== Chlamydomonas reinhardtii H2A-II (Histone H2A) [P50567] ==

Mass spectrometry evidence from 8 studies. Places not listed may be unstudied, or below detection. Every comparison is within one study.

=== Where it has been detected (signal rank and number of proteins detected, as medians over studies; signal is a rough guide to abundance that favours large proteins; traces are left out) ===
• cultured cells	no. 780 of 2600 (6 studies, 150 to 3000)

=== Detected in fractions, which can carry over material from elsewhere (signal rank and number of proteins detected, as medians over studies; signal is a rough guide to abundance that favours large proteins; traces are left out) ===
• cultured cells, thylakoids	no. 130 of 2200 (1 study)
• thylakoids, BN-PAGE gel region	no. 240 of 820 (1 study)